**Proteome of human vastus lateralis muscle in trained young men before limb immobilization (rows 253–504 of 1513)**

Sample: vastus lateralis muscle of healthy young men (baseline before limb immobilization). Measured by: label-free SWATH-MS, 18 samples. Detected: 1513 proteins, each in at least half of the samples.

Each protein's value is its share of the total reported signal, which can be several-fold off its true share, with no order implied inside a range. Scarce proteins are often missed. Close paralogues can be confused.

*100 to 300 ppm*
- Alpha-2-macroglobulin (A2M) [P01023]
- Inactive ADP-ribosyltransferase ARH2 (ADPRHL1) [Q8NDY3]
- GTP:AMP phosphotransferase AK3, mitochondrial (AK3) [Q9UIJ7]
- Delta-1-pyrroline-5-carboxylate dehydrogenase, mitochondrial (ALDH4A1) [P30038]
- 4-trimethylaminobutyraldehyde dehydrogenase (ALDH9A1) [P49189]
- Annexin A2 (ANXA2) [P07355]
- Acylamino-acid-releasing enzyme (APEH) [P13798]
- ATP synthase peripheral stalk subunit b, mitochondrial (ATP5PB) [P24539]
- BAG family molecular chaperone regulator 3 (BAG3) [O95817]
- Large proline-rich protein BAG6 (BAG6) [P46379]
- Voltage-dependent calcium channel subunit alpha-2/delta-1 (CACNA2D1) [P54289]
- Adenylyl cyclase-associated protein 2 (CAP2) [P40123]
- Calpain-1 catalytic subunit (CAPN1) [P07384]
- Calpain-3 (CAPN3) [P20807]
- T-complex protein 1 subunit theta (CCT8) [P50990]
- Cofilin-1 (CFL1) [P23528]
- MICOS complex subunit MIC19 (CHCHD3) [Q9NX63]
- CDGSH iron-sulfur domain-containing protein 1 (CISD1) [Q9NZ45]
- Creatine kinase B-type (CKB) [P12277]
- Carboxymethylenebutenolidase homolog (CMBL) [Q96DG6]
- Collagen alpha-1(VI) chain (COL6A1) [P12109]
- Collagen alpha-2(VI) chain (COL6A2) [P12110]
- Cytochrome c oxidase subunit 7A1, mitochondrial (COX7A1) [P24310]
- Decorin (DCN) [P07585]
- Enoyl-CoA delta isomerase 1, mitochondrial (ECI1) [P42126]
- Eukaryotic translation initiation factor 3 subunit C (EIF3C) [Q99613]
- Epoxide hydrolase 1 (EPHX1) [P07099]
- S-formylglutathione hydrolase (ESD) [P10768]
- Electron transfer flavoprotein-ubiquinone oxidoreductase, mitochondrial (ETFDH) [Q16134]
- Fibrinogen alpha chain (FGA) [P02671]
- Fibrinogen beta chain (FGB) [P02675]
- Fibrinogen gamma chain (FGG) [P02679]
- FH1/FH2 domain-containing protein 1 (FHOD1) [Q9Y613]
- Filamin-A (FLNA) [P21333]
- Glutamine amidotransferase-like class 1 domain-containing protein 3, mitochondrial (GATD3) [P0DPI2]
- Rab GDP dissociation inhibitor beta (GDI2) [P50395]
- Alanine aminotransferase 1 (GPT) [P24298]
- Gelsolin (GSN) [P06396]
- Glutathione S-transferase omega-1 (GSTO1) [P78417]
- Histone H1.2 (H1-2) [P16403]
- Histone H2A.V (H2AZ2) [Q71UI9]
- Hydroxyacylglutathione hydrolase, mitochondrial (HAGH) [Q16775]
- Hydroxysteroid dehydrogenase-like protein 2 (HSDL2) [Q6YN16]
- Immunoglobulin heavy constant gamma 2 (IGHG2) [P01859]
- Laminin subunit alpha-2 (LAMA2) [P24043]
- Leucine-rich PPR motif-containing protein, mitochondrial (LRPPRC) [P42704]
- ADP-ribose glycohydrolase MACROD1 (MACROD1) [Q9BQ69]
- Microtubule-associated protein 4 (MAP4) [P27816]
- Myosin-binding protein H (MYBPH) [Q13203]
- Myosin-9 (MYH9) [P35579]
- Myozenin-3 (MYOZ3) [Q8TDC0]
- Myopalladin (MYPN) [Q86TC9]
- Protein NDRG2 (NDRG2) [Q9UN36]
- NADH dehydrogenase [ubiquinone] 1 alpha subcomplex subunit 10, mitochondrial (NDUFA10) [O95299]
- NADH dehydrogenase [ubiquinone] 1 alpha subcomplex subunit 2 (NDUFA2) [O43678]
- NADH dehydrogenase [ubiquinone] 1 alpha subcomplex subunit 5 (NDUFA5) [Q16718]
- NADH dehydrogenase [ubiquinone] 1 alpha subcomplex subunit 8 (NDUFA8) [P51970]
- NADH dehydrogenase [ubiquinone] 1 beta subcomplex subunit 10 (NDUFB10) [O96000]
- NADH dehydrogenase [ubiquinone] iron-sulfur protein 2, mitochondrial (NDUFS2) [O75306]
- NADH dehydrogenase [ubiquinone] iron-sulfur protein 3, mitochondrial (NDUFS3) [O75489]
- Poly(rC)-binding protein 1 (PCBP1) [Q15365]
- Protein-L-isoaspartate(D-aspartate) O-methyltransferase (PCMT1) [P22061]
- Pyruvate dehydrogenase protein X component, mitochondrial (PDHX) [O00330]
- Phosphorylase b kinase regulatory subunit alpha, skeletal muscle isoform (PHKA1) [P46020]
- Phosphorylase b kinase regulatory subunit beta (PHKB) [Q93100]
- Peptidyl-prolyl cis-trans isomerase A (PPIA) [P62937]
- Serine/threonine-protein phosphatase 2A 65 kDa regulatory subunit A alpha isoform (PPP2R1A) [P30153]
- Prolyl endopeptidase (PREP) [P48147]
- Ribonuclease inhibitor (RNH1) [P13489]
- Reticulon-4 (RTN4) [Q9NQC3]
- Protein S100-A1 (S100A1) [P23297]
- Alpha-1-antitrypsin (SERPINA1) [P01009]
- Mitochondrial 2-oxoglutarate/malate carrier protein (SLC25A11) [Q02978]
- Succinate--CoA ligase [ADP/GDP-forming] subunit alpha, mitochondrial (SUCLG1) [P53597]
- Synaptopodin 2-like protein (SYNPO2L) [Q9H987]
- Synaptophysin-like protein 2 (SYPL2) [Q5VXT5]
- Tubulin alpha-1A chain (TUBA1A) [Q71U36]
- Thioredoxin (TXN) [P10599]
- Ubiquitin-conjugating enzyme E2 N (UBE2N) [P61088]
- Protein unc-45 homolog B (UNC45B) [Q8IWX7]
- Cytochrome b-c1 complex subunit 7 (UQCRB) [P14927]
- WD repeat-containing protein 1 (WDR1) [O75083]

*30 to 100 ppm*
- Mth938 domain-containing protein (AAMDC) [Q9H7C9]
- Acyl-coenzyme A thioesterase 1 (ACOT1) [Q86TX2]
- Actin-related protein 3 (ACTR3) [P61158]
- Alcohol dehydrogenase class-3 (ADH5) [P11766]
- Adenylosuccinate lyase (ADSL) [P30566]
- Protein argonaute-2 (AGO2) [Q9UKV8]
- Adenosylhomocysteinase (AHCY) [P23526]
- Adenylate kinase 2, mitochondrial (AK2) [P54819]
- Cytosolic 10-formyltetrahydrofolate dehydrogenase (ALDH1L1) [O75891]
- Aldehyde dehydrogenase, mitochondrial (ALDH2) [P05091]
- Succinate-semialdehyde dehydrogenase, mitochondrial (ALDH5A1) [P51649]
- Annexin A5 (ANXA5) [P08758]
- Annexin A7 (ANXA7) [P20073]
- Apolipoprotein B-100 (APOB) [P04114]
- Bifunctional purine biosynthesis protein ATIC (ATIC) [P31939]
- Sodium/potassium-transporting ATPase subunit beta-1 (ATP1B1) [P05026]
- ATP synthase F(0) complex subunit e, mitochondrial (ATP5ME) [P56385]
- ATP synthase F(0) complex subunit k, mitochondrial (ATP5MK) [Q96IX5]
- ATP synthase peripheral stalk subunit F6, mitochondrial (ATP5PF) [P18859]
- Flavin reductase (NADPH) (BLVRB) [P30043]
- Calcium/calmodulin-dependent protein kinase type II subunit gamma (CAMK2G) [Q13555]
- Cullin-associated NEDD8-dissociated protein 2 (CAND2) [O75155]
- F-actin-capping protein subunit alpha-2 (CAPZA2) [P47755]
- Catalase (CAT) [P04040]
- Caveolae-associated protein 1 (CAVIN1) [Q6NZI2]
- Carbonyl reductase [NADPH] 1 (CBR1) [P16152]
- T-complex protein 1 subunit beta (CCT2) [P78371]
- Clathrin heavy chain 1 (CLTC) [Q00610]
- Cardiomyopathy-associated protein 5 (CMYA5) [Q8N3K9]
- Calponin-1 (CNN1) [P51911]
- Carnitine O-palmitoyltransferase 1, muscle isoform (CPT1B) [Q92523]
- Quinone oxidoreductase (CRYZ) [Q08257]
- NADH-cytochrome b5 reductase 3 (CYB5R3) [P00387]
- Acyl-CoA-binding protein (DBI) [P07108]
- Dynactin subunit 1 (DCTN1) [Q14203]
- L-xylulose reductase (DCXR) [Q7Z4W1]
- N(G),N(G)-dimethylarginine dimethylaminohydrolase 1 (DDAH1) [O94760]
- DNA damage-binding protein 1 (DDB1) [Q16531]
- ATP-dependent RNA helicase A (DHX9) [Q08211]
- DnaJ homolog subfamily B member 4 (DNAJB4) [Q9UDY4]
- Dynamin-2 (DNM2) [P50570]
- Dual specificity protein phosphatase 3 (DUSP3) [P51452]
- Enoyl-CoA delta isomerase 2 (ECI2) [O75521]
- Elongation factor 1-delta (EEF1D) [P29692]
- Elongation factor 1-gamma (EEF1G) [P26641]
- EH domain-containing protein 2 (EHD2) [Q9NZN4]
- Eukaryotic initiation factor 4A-I (EIF4A1) [P60842]
- Eukaryotic initiation factor 4A-II (EIF4A2) [Q14240]
- Eukaryotic translation initiation factor 4 gamma 2 (EIF4G2) [P78344]
- Eukaryotic translation initiation factor 5A-1 (EIF5A) [P63241]
- Bifunctional glutamate/proline--tRNA ligase (EPRS1) [P07814]
- Ezrin (EZR) [P15311]
- Peptidyl-prolyl cis-trans isomerase FKBP3 (FKBP3) [Q00688]
- Filamin-B (FLNB) [O75369]
- Fibronectin (FN1) [P02751]
- FYVE and coiled-coil domain-containing protein 1 (FYCO1) [Q9BQS8]
- Vitamin D-binding protein (GC) [P02774]
- Rab GDP dissociation inhibitor alpha (GDI1) [P31150]
- Glutaredoxin-1 (GLRX) [P35754]
- Aspartate aminotransferase, mitochondrial (GOT2) [P00505]
- Glycerol-3-phosphate dehydrogenase, mitochondrial (GPD2) [P43304]
- Glutathione S-transferase Mu 3 (GSTM3) [P21266]
- Glycogenin-1 (GYG1) [P46976]
- Hemoglobin subunit gamma-2 (HBG2) [P69892]
- Protein-cysteine N-palmitoyltransferase HHAT-like protein (HHATL) [Q9HCP6]
- 3-hydroxyisobutyrate dehydrogenase, mitochondrial (HIBADH) [P31937]
- 3-hydroxyisobutyryl-CoA hydrolase, mitochondrial (HIBCH) [Q6NVY1]
- Adenosine 5'-monophosphoramidase HINT1 (HINT1) [P49773]
- Heterogeneous nuclear ribonucleoprotein K (HNRNPK) [P61978]
- Haptoglobin (HP) [P00738]
- Hemopexin (HPX) [P02790]
- Endoplasmic reticulum chaperone BiP (HSPA5) [P11021]
- Heat shock protein beta-2 (HSPB2) [Q16082]
- Isoleucine--tRNA ligase, mitochondrial (IARS2) [Q9NSE4]
- Isocitrate dehydrogenase [NAD] subunit alpha, mitochondrial (IDH3A) [P50213]
- Isopentenyl-diphosphate Delta-isomerase 1 (IDI1) [Q13907]
- Immunoglobulin heavy constant alpha 1 (IGHA1) [P01876]
- Immunoglobulin kappa constant (IGKC) [P01834]
- Immunoglobulin lambda constant 3 (IGLC3) [P0DOY3]
- Importin-5 (IPO5) [O00410]
- Importin subunit beta-1 (KPNB1) [Q14974]
- Keratin, type II cytoskeletal 2 epidermal (KRT2) [P35908]
- Laminin subunit beta-2 (LAMB2) [P55268]
- Laminin subunit gamma-1 (LAMC1) [P11047]
- Leiomodin-3 (LMOD3) [Q0VAK6]
- Leucine-rich repeat-containing protein 20 (LRRC20) [Q8TCA0]
- Leucine-rich repeat-containing protein 47 (LRRC47) [Q8N1G4]
- Leukotriene A-4 hydrolase (LTA4H) [P09960]
- Amine oxidase [flavin-containing] B (MAOB) [P27338]
- Glutathione S-transferase 3, mitochondrial (MGST3) [O14880]
- Moesin (MSN) [P26038]
- C-1-tetrahydrofolate synthase, cytoplasmic (MTHFD1) [P11586]
- Myosin-11 (MYH11) [P35749]
- Myosin light chain kinase 2, skeletal/cardiac muscle (MYLK2) [Q9H1R3]
- Myozenin-2 (MYOZ2) [Q9NPC6]
- Nucleolin (NCL) [P19338]
- NADH dehydrogenase [ubiquinone] 1 alpha subcomplex subunit 13 (NDUFA13) [Q9P0J0]
- NADH dehydrogenase [ubiquinone] 1 alpha subcomplex subunit 6 (NDUFA6) [P56556]
- Acyl carrier protein, mitochondrial (NDUFAB1) [O14561]
- NADH dehydrogenase [ubiquinone] 1 beta subcomplex subunit 11, mitochondrial (NDUFB11) [Q9NX14]
- NADH dehydrogenase [ubiquinone] 1 beta subcomplex subunit 3 (NDUFB3) [O43676]
- NADH dehydrogenase [ubiquinone] 1 beta subcomplex subunit 4 (NDUFB4) [O95168]
- NADH dehydrogenase [ubiquinone] 1 beta subcomplex subunit 5, mitochondrial (NDUFB5) [O43674]
- NADH dehydrogenase [ubiquinone] 1 beta subcomplex subunit 8, mitochondrial (NDUFB8) [O95169]
- NADH dehydrogenase [ubiquinone] 1 beta subcomplex subunit 9 (NDUFB9) [Q9Y6M9]
- NADH dehydrogenase [ubiquinone] iron-sulfur protein 4, mitochondrial (NDUFS4) [O43181]
- NADH dehydrogenase [ubiquinone] iron-sulfur protein 6, mitochondrial (NDUFS6) [O75380]
- NADH dehydrogenase [ubiquinone] iron-sulfur protein 8, mitochondrial (NDUFS8) [O00217]
- Nucleoside diphosphate kinase B (NME2) [P22392]
- Nuclear protein localization protein 4 homolog (NPLOC4) [Q8TAT6]
- Cytosolic 5'-nucleotidase 3A (NT5C3A) [Q9H0P0]
- Mimecan (OGN) [P20774]
- Obg-like ATPase 1 (OLA1) [Q9NTK5]
- Dynamin-like GTPase OPA1, mitochondrial (OPA1) [O60313]
- Immunoglobulin kappa light chain (P0DOX7)
- Proliferation-associated protein 2G4 (PA2G4) [Q9UQ80]
- Platelet-activating factor acetylhydrolase IB subunit beta (PAFAH1B1) [P43034]
- Poly(rC)-binding protein 2 (PCBP2) [Q15366]
- Prenylcysteine oxidase 1 (PCYOX1) [Q9UHG3]
- Protein disulfide-isomerase A3 (PDIA3) [P30101]
- PDZ and LIM domain protein 1 (PDLIM1) [O00151]
- Profilin-2 (PFN2) [P35080]
- Phosphoglucomutase-like protein 5 (PGM5) [Q15124]
- Phosphorylase b kinase gamma catalytic chain, skeletal muscle/heart isoform (PHKG1) [Q16816]
- Perilipin-3 (PLIN3) [O60664]
- Serine/threonine-protein phosphatase PP1-beta catalytic subunit (PPP1CB) [P62140]
- Protein phosphatase 1 regulatory subunit 3A (PPP1R3A) [Q16821]
- Prolargin (PRELP) [P51888]
- cAMP-dependent protein kinase catalytic subunit alpha (PRKACA) [P17612]
- cAMP-dependent protein kinase type I-alpha regulatory subunit (PRKAR1A) [P10644]
- cAMP-dependent protein kinase type II-alpha regulatory subunit (PRKAR2A) [P13861]
- Proteasome subunit alpha type-6 (PSMA6) [P60900]
- Proteasome subunit beta type-7 (PSMB7) [Q99436]
- Dihydropteridine reductase (QDPR) [P09417]
- Ras-related protein Rab-1A (RAB1A) [P62820]
- UV excision repair protein RAD23 homolog B (RAD23B) [P54727]
- Arginine--tRNA ligase, cytoplasmic (RARS1) [P54136]
- Radixin (RDX) [P35241]
- Large ribosomal subunit protein P2 (RPLP2) [P05387]
- Small ribosomal subunit protein uS3 (RPS3) [P23396]
- Sorting and assembly machinery component 50 homolog (SAMM50) [Q9Y512]
- Small COPII coat GTPase SAR1B (SAR1B) [Q9Y6B6]
- Serpin B6 (SERPINB6) [P35237]
- SH3 domain-binding glutamic acid-rich protein (SH3BGR) [P55822]
- Mitochondrial carnitine/acylcarnitine carrier protein (SLC25A20) [O43772]
- Band 3 anion transport protein (SLC4A1) [P02730]
- Small muscular protein (SMPX) [Q9UHP9]
- Smoothelin-like protein 1 (SMTNL1) [A8MU46]
- Striated muscle preferentially expressed protein kinase (SPEG) [Q15772]
- Spectrin alpha chain, erythrocytic 1 (SPTA1) [P02549]
- Spectrin alpha chain, non-erythrocytic 1 (SPTAN1) [Q13813]
- Spectrin beta chain, non-erythrocytic 1 (SPTBN1) [Q01082]
- Hsc70-interacting protein (ST13) [P50502]
- Starch-binding domain-containing protein 1 (STBD1) [O95210]
- Stress-induced-phosphoprotein 1 (STIP1) [P31948]
- Succinate--CoA ligase [GDP-forming] subunit beta, mitochondrial (SUCLG2) [Q96I99]
- Supervillin (SVIL) [O95425]
- Synaptopodin (SYNPO) [Q8N3V7]
- T-complex protein 1 subunit alpha (TCP1) [P17987]
- Talin-1 (TLN1) [Q9Y490]
- Talin-2 (TLN2) [Q9Y4G6]
- Translationally-controlled tumor protein (TPT1) [P13693]
- Tubulin alpha-1C chain (TUBA1C) [Q9BQE3]
- Tubulin alpha-8 chain (TUBA8) [Q9NY65]
- Tubulin beta chain (TUBB) [P07437]
- Tubulin beta-4A chain (TUBB4A) [P04350]
- Putative ubiquitin-conjugating enzyme E2 N-like (UBE2NL) [Q5JXB2]
- Vesicle-associated membrane protein-associated protein B/C (VAPB) [O95292]
- Tryptophan--tRNA ligase, cytoplasmic (WARS1) [P23381]
- 14-3-3 protein zeta/delta (YWHAZ) [P63104]